Mus musculus RNA/RNP complex-1-interacting phosphatase (Dusp11)

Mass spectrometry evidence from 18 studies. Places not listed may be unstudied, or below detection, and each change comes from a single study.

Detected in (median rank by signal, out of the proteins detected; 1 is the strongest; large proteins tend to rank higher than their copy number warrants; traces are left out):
- Hepa 1-6 cells  rank 2400 of 7800 (1 study)
- naive CD4+ T cells  rank 2200 of 4500 (1 study)
- CD8+ T cells  rank 4200 of 7100 (3 studies, 3600 to 4600)
- C2C12 cells  rank 4700 of 7200 (1 study)
- IMG microglial cells  rank 4800 of 7300 (1 study)
- B16-F10 cells  rank 5000 of 7400 (1 study)
- activated B cells  rank 5200 of 7800 (2 studies, 4900 to 5500)
- hepatoma cells  rank 5700 of 8600 (1 study)

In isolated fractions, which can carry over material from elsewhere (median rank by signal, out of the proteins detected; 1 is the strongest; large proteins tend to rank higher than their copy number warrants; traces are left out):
- C2C12 cells, nucleus  rank 1700 of 5800 (1 study)

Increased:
- primary B cells from mouse lymph nodes, activated in culture | LPS + IL-4 stimulation vs naive | 7.6-fold (n=3)
- primary B cells from mouse lymph nodes | activated vs naive | 2.9-fold (n=3)
- CD19+ B cells sorted from lymph nodes of adult C57BL/6 mice | LPS and IL-4 (24 h) vs naive | 2-fold (n=3)
- cytoplasmic fraction of bone marrow cells from INR leukemic mice co-cultured with bone marrow endothelial cells | Compound 27 Elovl1 inhibitor (5 days) vs vehicle | 1.7-fold (n=3)
- CD8+ T cells from wild-type mice | CD3/CD28 stimulation for 48 h vs not stimulated, Foxk1 knockout | 2.3-fold (n=4)
- decellularized extracellular matrix of colon from mice | DSS colitis day 38 vs healthy | quantified only in DSS day 38 (n=5)
- EpCAM+ colonic epithelial cells sorted from distal colon of C57BL/6 mice | wild-type C. rodentium-attached cells (6 dpi) vs uninfected | 1.6-fold (n=3)
- EpCAM+ colonic epithelial cells sorted from distal colon of C57BL/6 mice | CRM12 C. rodentium-attached cells (6 dpi) vs uninfected | 1.5-fold (n=3)

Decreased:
- B cells purified from lymph nodes of adult C57BL/6 mice | anti-CD40 (40 h) vs naive | 2.2-fold (n=3)
- B cells purified from lymph nodes of adult C57BL/6 mice | anti-IgM (40 h) vs naive | 2.1-fold (n=3)
- cultured Kras-driven mouse cancer cells (PMXS vector control line) | 24 h starvation vs untreated | 1.3-fold (n=3)
- in vitro activated cytotoxic T lymphocytes from mouse, maintained in IL-2 | cycloheximide vs none, during 4.5 h anti-CD3 restimulation, wild type | 2.7-fold (n=4)
- in vitro activated cytotoxic T lymphocytes from mouse, maintained in IL-2 | cycloheximide vs none, during 4.5 h anti-CD3 restimulation, Usp30 knockout | 2.2-fold (n=4)
- mouse embryonic fibroblasts with wild-type eIF2α (S/S) | 200 nM halofuginone (5 h) vs untreated, in eIF2α S/S cells | 1.6-fold (n=2)
- mouse embryonic fibroblasts with non-phosphorylatable eIF2α (S51A, A/A) | 200 nM halofuginone (5 h) vs untreated, in eIF2α A/A cells | 1.6-fold (n=2)
- mouse EPP2 pancreatic cancer cells with doxycycline-induced Cas9 | Ctu1 knockout vs control, both with 50 nM rapamycin | 1.6-fold (n=5)
- mouse EPP2 pancreatic cancer cells with doxycycline-induced Cas9 | Elp3 knockout vs control, both with 50 nM rapamycin | 1.5-fold (n=5)